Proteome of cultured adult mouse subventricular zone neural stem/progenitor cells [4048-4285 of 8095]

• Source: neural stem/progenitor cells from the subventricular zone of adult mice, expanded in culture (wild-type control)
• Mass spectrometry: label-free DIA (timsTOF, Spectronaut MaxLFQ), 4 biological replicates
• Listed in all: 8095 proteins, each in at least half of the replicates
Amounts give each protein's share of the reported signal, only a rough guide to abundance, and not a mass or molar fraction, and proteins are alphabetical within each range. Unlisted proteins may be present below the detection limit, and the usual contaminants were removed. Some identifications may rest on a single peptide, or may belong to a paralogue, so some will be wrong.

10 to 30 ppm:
• Agfg2 (Arf-GAP domain and FG repeat-containing protein 2) [Q80WC7]
• Agpat3 (1-acyl-sn-glycerol-3-phosphate acyltransferase gamma) [Q9D517]
• Ak6 (Adenylate kinase isoenzyme 6) [Q8VCP8]
• Ankib1 (Ankyrin repeat and IBR domain-containing protein 1) [Q6ZPS6]
• Ankmy2 (Ankyrin repeat and MYND domain-containing protein 2) [Q3TPE9]
• Arb2a (Cotranscriptional regulator ARB2A) [Q3TNH5]
• Arfip2 (Arfaptin-2) [Q8K221]
• Arhgap31 (Rho GTPase-activating protein 31) [A6X8Z5]
• Arhgef18 (Rho guanine nucleotide exchange factor 18) [Q6P9R4]
• Arhgef4 (Rho guanine nucleotide exchange factor 4) [Q7TNR9]
• Armcx3 (Armadillo repeat-containing X-linked protein 3) [Q8BHS6]
• Arsb (Arylsulfatase B) [P50429]
• Atg4b (Cysteine protease ATG4B) [Q8BGE6]
• Atg5 (Autophagy protein 5) [Q99J83]
• Atp13a3 (Polyamine-transporting ATPase 13A3) [Q5XF89]
• Atp6ap1 (V-type proton ATPase subunit S1) [Q9R1Q9]
• B4gat1 (Beta-1,4-glucuronyltransferase 1) [Q8BWP8]
• Bag1 (BAG family molecular chaperone regulator 1) [Q60739]
• Bag3 (BAG family molecular chaperone regulator 3) [Q9JLV1]
• Bbln (Bublin coiled-coil protein) [P58686]
• Bend3 (BEN domain-containing protein 3) [Q6PAL0]
• Birc5 (Baculoviral IAP repeat-containing protein 5) [O70201]
• Bltp2 (Bridge-like lipid transfer protein family member 2) [Q5SYL3]
• Brap (BRCA1-associated protein) [Q99MP8]
• Bub1b (Mitotic checkpoint serine/threonine-protein kinase BUB1 beta) [Q9Z1S0]
• Ca8 (Carbonic anhydrase-related protein) [P28651]
• Cacna2d1 (Voltage-dependent calcium channel subunit alpha-2/delta-1) [O08532]
• Casp6 (Caspase-6) [O08738]
• Cbr4 (3-oxoacyl-[acyl-carrier-protein] reductase) [Q91VT4]
• Ccnt1 (Cyclin-T1) [Q9QWV9]
• Cdk12 (Cyclin-dependent kinase 12) [Q14AX6]
• Cdkn2a (Cyclin-dependent kinase inhibitor 2A) [P51480]
• Cep350 (Centrosome-associated protein 350) [E9Q309]
• Chchd6 (MICOS complex subunit Mic25) [Q91VN4]
• Chd2 (Chromodomain-helicase-DNA-binding protein 2) [E9PZM4]
• Chek2 (Serine/threonine-protein kinase Chk2) [Q9Z265]
• Chkb (Choline/ethanolamine kinase) [O55229]
• Chn2 (Beta-chimaerin) [Q80XD1]
• Chrac1 (Chromatin accessibility complex protein 1) [Q9JKP8]
• Ckmt1 (Creatine kinase U-type, mitochondrial) [P30275]
• Cnot11 (CCR4-NOT transcription complex subunit 11) [Q9CWN7]
• Commd4 (COMM domain-containing protein 4) [Q9CQ02]
• Cpsf4 (Cleavage and polyadenylation specificity factor subunit 4) [Q8BQZ5]
• Creld1 (Protein disulfide isomerase Creld1) [Q91XD7]
• Cyb5r4 (Cytochrome b5 reductase 4) [Q3TDX8]
• Cyth1 (Cytohesin-1) [Q9QX11]
• Ddhd1 (Phospholipase DDHD1) [Q80YA3]
• Ddx10 (Probable ATP-dependent RNA helicase DDX10) [Q80Y44]
• Ddx59 (Probable ATP-dependent RNA helicase DDX59) [Q9DBN9]
• Dgcr8 (Microprocessor complex subunit DGCR8) [Q9EQM6]
• Diablo (Diablo IAP-binding mitochondrial protein) [Q9JIQ3]
• Dpf3 (Zinc finger protein DPF3) [P58269]
• Drosha (Ribonuclease 3) [Q5HZJ0]
• Dzip3 (E3 ubiquitin-protein ligase DZIP3) [Q7TPV2]
• E2f3 (Transcription factor E2F3) [O35261]
• Epb41l1 (Band 4.1-like protein 1) [Q9Z2H5]
• Epb41l5 (Band 4.1-like protein 5) [Q8BGS1]
• Ercc5 (DNA excision repair protein ERCC-5) [P35689]
• Erg28 (Ergosterol biosynthetic protein 28 homolog) [Q9ERY9]
• Ergic3 (Endoplasmic reticulum-Golgi intermediate compartment protein 3) [Q9CQE7]
• Espl1 (Separin) [P60330]
• Etnk1 (Ethanolamine kinase 1) [Q9D4V0]
• Evi5 (Ecotropic viral integration site 5 protein) [P97366]
• Fahd1 (Oxaloacetate tautomerase FAHD1, mitochondrial) [Q8R0F8]
• Fbln2 (Fibulin-2) [P37889]
• Fbxo11 (F-box only protein 11) [Q7TPD1]
• Fbxo3 (F-box only protein 3) [Q9DC63]
• Fdx1 (Adrenodoxin, mitochondrial) [P46656]
• Fdx2 (Ferredoxin-2, mitochondrial) [Q9CPW2]
• Fer (Tyrosine-protein kinase Fer) [P70451]
• Gas7 (Growth arrest-specific protein 7) [Q60780]
• Gbp3 (Guanylate-binding protein 3) [Q61107]
• Gcfc2 (Intron Large complex component GCFC2) [Q8BKT3]
• Gde1 (Glycerophosphodiester phosphodiesterase 1) [Q9JL56]
• Glt8d1 (Glycosyltransferase 8 domain-containing protein 1) [Q6NSU3]
• Gm2a (Ganglioside GM2 activator) [Q60648]
• Gosr1 (Golgi SNAP receptor complex member 1) [O88630]
• Gse1 (Genetic suppressor element 1) [Q3U3C9]
• Guf1 (Translation factor Guf1, mitochondrial) [Q8C3X4]
• Haus4 (HAUS augmin-like complex subunit 4) [Q8BFT2]
• Homer1 (Homer protein homolog 1) [Q9Z2Y3]
• Iba57 (Iron-sulfur cluster assembly factor IBA57, mitochondrial) [Q8CAK1]
• Ikbkg (NF-kappa-B essential modulator) [O88522]
• Impa2 (Inositol monophosphatase 2) [Q91UZ5]
• Ina (Alpha-internexin) [P46660]
• Iqsec1 (IQ motif and SEC7 domain-containing protein 1) [Q8R0S2]
• Iscu (Iron-sulfur cluster assembly enzyme ISCU) [Q9D7P6]
• Itch (E3 ubiquitin-protein ligase Itchy) [Q8C863]
• Kcnc1 (Voltage-gated potassium channel KCNC1) [P15388]
• Kdm4b (Lysine-specific demethylase 4B) [Q91VY5]
• Kiaa0319l (Dyslexia-associated protein KIAA0319-like protein) [Q8K135]
• Kif20a (Kinesin-like protein KIF20A) [P97329]
• Ksr1 (Kinase suppressor of Ras 1) [Q61097]
• Kyat3 (Kynurenine--oxoglutarate transaminase 3) [Q71RI9]
• Lactb (Serine beta-lactamase-like protein LACTB, mitochondrial) [Q9EP89]
• Leng8 (Leukocyte receptor cluster member 8 homolog) [Q8CBY3]
• Lpp (Lipoma-preferred partner homolog) [Q8BFW7]
• Lrp4 (Low-density lipoprotein receptor-related protein 4) [Q8VI56]
• Lrrc8a (Volume-regulated anion channel subunit LRRC8A) [Q80WG5]
• Ltv1 (Protein LTV1 homolog) [Q6NSQ7]
• Mad2l1bp (MAD2L1-binding protein) [Q9DCX1]
• Maip1 (m-AAA protease-interacting protein 1, mitochondrial) [Q8BHE8]
• Man1b1 (Endoplasmic reticulum mannosyl-oligosaccharide 1,2-alpha-mannosidase) [A2AJ15]
• Manba (Beta-mannosidase) [Q8K2I4]
• Mcam (Cell surface glycoprotein MUC18) [Q8R2Y2]
• Meis2 (Homeobox protein Meis2) [P97367]
• Mepce (7SK snRNA methylphosphate capping enzyme) [Q8K3A9]
• Mgst3 (Glutathione S-transferase 3, mitochondrial) [Q9CPU4]
• Mib1 (E3 ubiquitin-protein ligase MIB1) [Q80SY4]
• Micos13 (MICOS complex subunit MIC13) [Q8R404]
• Miga2 (Mitoguardin 2) [Q8BK03]
• Mindy3 (Ubiquitin carboxyl-terminal hydrolase MINDY-3) [Q9CV28]
• Mpc1 (Mitochondrial pyruvate carrier 1) [P63030]
• Mrpl2 (Large ribosomal subunit protein uL2m) [Q9D773]
• Mrpl49 (Large ribosomal subunit protein mL49) [Q9CQ40]
• Mrps10 (Small ribosomal subunit protein uS10m) [Q80ZK0]
• Mtfr1l (Mitochondrial fission regulator 1-like) [Q9CWE0]
• Mtmr10 (Myotubularin-related protein 10) [Q7TPM9]
• Mtmr3 (Phosphatidylinositol-3,5-bisphosphate 3-phosphatase MTMR3) [Q8K296]
• Mto1 (5-taurinomethyluridine-[tRNA] synthase subunit MTO1, mitochondrial) [Q923Z3]
• Mycbp (c-Myc-binding protein) [Q9EQS3]
• Naa38 (N-alpha-acetyltransferase 38, NatC auxiliary subunit) [Q9D2U5]
• Naa40 (N-alpha-acetyltransferase 40) [Q8VE10]
• Naf1 (H/ACA ribonucleoprotein complex non-core subunit NAF1) [Q3UMQ8]
• Nars2 (Asparaginyl-tRNA synthetase) [Q8BGV0]
• Natd1 (Protein NATD1) [Q9DBW3]
• Ndufv3 (NADH dehydrogenase [ubiquinone] flavoprotein 3, mitochondrial) [Q8BK30]
• Nectin2 (Nectin-2) [P32507]
• Nedd1 (Protein NEDD1) [P33215]
• Nol7 (U3 small nucleolar RNA-associated protein NOL7) [Q9D7Z3]
• Nop10 (H/ACA ribonucleoprotein complex subunit 3) [Q9CQS2]
• Nsmce3 (Non-structural maintenance of chromosomes element 3 homolog) [Q9CPR8]
• Opa3 (Optic atrophy 3 protein homolog) [Q505D7]
• Orc3 (Origin recognition complex subunit 3) [Q9JK30]
• Orc4 (Origin recognition complex subunit 4) [O88708]
• Otulin (Ubiquitin thioesterase otulin) [Q3UCV8]
• Patl1 (Protein PAT1 homolog 1) [Q3TC46]
• Pcbp4 (Poly(rC)-binding protein 4) [P57724]
• Peak1 (Inactive tyrosine-protein kinase PEAK1) [Q69Z38]
• Plcb1 (1-phosphatidylinositol 4,5-bisphosphate phosphodiesterase beta-1) [Q9Z1B3]
• Poglut3 (Protein O-glucosyltransferase 3) [G5E897]
• Pole3 (DNA polymerase epsilon subunit 3) [Q9JKP7]
• Polr1d (DNA-directed RNA polymerases I and III subunit RPAC2) [P97304]
• Polr1e (DNA-directed RNA polymerase I subunit RPA49) [Q8K202]
• Polr2j (DNA-directed RNA polymerase II subunit RPB11) [O08740]
• Polr3b (DNA-directed RNA polymerase III subunit RPC2) [P59470]
• Pomp (Proteasome maturation protein) [Q9CQT5]
• Ppil3 (Peptidyl-prolyl cis-trans isomerase-like 3) [Q9D6L8]
• Ppp2r2d (Serine/threonine-protein phosphatase 2A 55 kDa regulatory subunit B delta isoform) [Q925E7]
• Ppp2r5b (Serine/threonine-protein phosphatase 2A 56 kDa regulatory subunit beta isoform) [Q6PD28]
• Ppp6r2 (Serine/threonine-protein phosphatase 6 regulatory subunit 2) [Q8R3Q2]
• Psrc1 (Proline/serine-rich coiled-coil protein 1) [Q9D0P7]
• Ptprg (Receptor-type tyrosine-protein phosphatase gamma) [Q05909]
• Pycr3 (Pyrroline-5-carboxylate reductase 3) [Q9DCC4]
• Q9D9H8 (Mitochondrial protein C2orf69 homolog)
• Rab24 (Ras-related protein Rab-24) [P35290]
• Rabif (Guanine nucleotide exchange factor MSS4) [Q91X96]
• Ralgps2 (Ras-specific guanine nucleotide-releasing factor RalGPS2) [Q9ERD6]
• Rapgef2 (Rap guanine nucleotide exchange factor 2) [Q8CHG7]
• Rb1cc1 (RB1-inducible coiled-coil protein 1) [Q9ESK9]
• Rbfox2 (RNA binding protein fox-1 homolog 2) [Q8BP71]
• Rbl1 (Retinoblastoma-like protein 1) [Q64701]
• Rbm45 (RNA-binding protein 45) [Q8BHN5]
• Rbms2 (RNA-binding motif, single-stranded-interacting protein 2) [Q8VC70]
• Rictor (Rapamycin-insensitive companion of mTOR) [Q6QI06]
• Rnf14 (E3 ubiquitin-protein ligase RNF14) [Q9JI90]
• Rpp25l (Ribonuclease P protein subunit p25-like protein) [Q99JH1]
• Rpp40 (Ribonuclease P protein subunit p40) [Q8R1F9]
• Rps6kb1 (Ribosomal protein S6 kinase beta-1) [Q8BSK8]
• Rrp8 (Ribosomal RNA-processing protein 8) [Q9DB85]
• Rtn4ip1 (NAD(P)H oxidoreductase RTN4IP1, mitochondrial) [Q924D0]
• Scamp1 (Secretory carrier-associated membrane protein 1) [Q8K021]
• Scarb1 (Scavenger receptor class B member 1) [Q61009]
• Scrn2 (Secernin-2) [Q8VCA8]
• Scrn3 (Secernin-3) [Q3TMH2]
• Sdf2l1 (Stromal cell-derived factor 2-like protein 1) [Q9ESP1]
• Selenoi (Ethanolaminephosphotransferase 1) [Q80TA1]
• Sema4b (Semaphorin-4B) [Q62179]
• Sesn2 (Sestrin-2) [P58043]
• Shcbp1 (SHC SH2 domain-binding protein 1) [Q9Z179]
• Slc22a17 (Solute carrier family 22 member 17) [Q9D9E0]
• Slc25a17 (Peroxisomal membrane protein PMP34) [O70579]
• Slc25a24 (Mitochondrial adenyl nucleotide antiporter SLC25A24) [Q8BMD8]
• Slc44a1 (Choline transporter-like protein 1) [Q6X893]
• Slx9 (Ribosome biogenesis protein SLX9 homolog) [P58468]
• Smad5 (Mothers against decapentaplegic homolog 5) [P97454]
• Smarca2 (SWI/SNF-related matrix-associated actin-dependent regulator of chromatin subfamily A member 2) [Q6DIC0]
• Snap91 (Clathrin coat assembly protein AP180) [Q61548]
• Snrnp27 (U4/U6.U5 small nuclear ribonucleoprotein 27 kDa protein) [Q8K194]
• Snx18 (Sorting nexin-18) [Q91ZR2]
• Snx33 (Sorting nexin-33) [Q4VAA7]
• Sox9 (Transcription factor SOX-9) [Q04887]
• Sp3 (Transcription factor Sp3) [O70494]
• Sphk2 (Sphingosine kinase 2) [Q9JIA7]
• Spryd4 (SPRY domain-containing protein 4) [Q91WK1]
• Srek1 (Splicing regulatory glutamine/lysine-rich protein 1) [Q8BZX4]
• Ssbp3 (Single-stranded DNA-binding protein 3) [Q9D032]
• Stambp (STAM-binding protein) [Q9CQ26]
• Stard4 (StAR-related lipid transfer protein 4) [Q99JV5]
• Stim1 (Stromal interaction molecule 1) [P70302]
• Sts (Steryl-sulfatase) [P50427]
• Stx16 (Syntaxin-16) [Q8BVI5]
• Stx1b (Syntaxin-1B) [P61264]
• Sulf2 (Extracellular sulfatase Sulf-2) [Q8CFG0]
• Sumo2 (Small ubiquitin-related modifier 2) [P61957]
• Syf2 (Pre-mRNA-splicing factor SYF2) [Q9D198]
• Tada1 (Transcriptional adapter 1) [Q99LM9]
• Tbcel (Tubulin-specific chaperone cofactor E-like protein) [Q8C5W3]
• Tbl1xr1 (F-box-like/WD repeat-containing protein TBL1XR1) [Q8BHJ5]
• Tcf25 (Ribosome quality control complex subunit TCF25) [Q8R3L2]
• Tdp2 (Tyrosyl-DNA phosphodiesterase 2) [Q9JJX7]
• Tead1 (Transcriptional enhancer factor TEF-1) [P30051]
• Tefm (Transcription elongation factor, mitochondrial) [Q5SSK3]
• Terf2ip (Telomeric repeat-binding factor 2-interacting protein 1) [Q91VL8]
• Tex30 (Testis-expressed protein 30) [Q3TUU5]
• Tle5 (TLE family member 5) [P63002]
• Tmem263 (Transmembrane protein 263) [Q9DAM7]
• Tmem30a (Cell cycle control protein 50A) [Q8VEK0]
• Trabd (TraB domain-containing protein) [Q99JY4]
• Trim16 (Tripartite motif-containing protein 16) [Q99PP9]
• Trim44 (Tripartite motif-containing protein 44) [Q9QXA7]
• Tsc2 (Tuberin) [Q61037]
• Tubgcp6 (Gamma-tubulin complex component 6) [G5E8P0]
• Tyw1 (S-adenosyl-L-methionine-dependent tRNA 4-demethylwyosine synthase TYW1) [Q8BJM7]
• Ubash3b (Ubiquitin-associated and SH3 domain-containing protein B) [Q8BGG7]
• Ube2q1 (Ubiquitin-conjugating enzyme E2 Q1) [Q7TSS2]
• Uqcc1 (Ubiquinol-cytochrome c reductase complex assembly factor 1) [Q9CWU6]
• Usf1 (Upstream stimulatory factor 1) [Q61069]
• Vldlr (Very low-density lipoprotein receptor) [P98156]
• Vps8 (Vacuolar protein sorting-associated protein 8 homolog) [Q0P5W1]
• Yeats4 (YEATS domain-containing protein 4) [Q9CR11]
• Zbtb8os (Protein archease) [Q505B7]
• Zc3hav1 (Zinc finger CCCH-type antiviral protein 1) [Q3UPF5]
• Zfand1 (AN1-type zinc finger protein 1) [Q8BFR6]
• Zfpl1 (Zinc finger protein-like 1) [Q9DB43]
• Znf330 (Zinc finger protein 330) [Q922H9]
• Znf385a (Zinc finger protein 385A) [Q8VD12]
• Znf687 (Zinc finger protein 687) [Q9D2D7]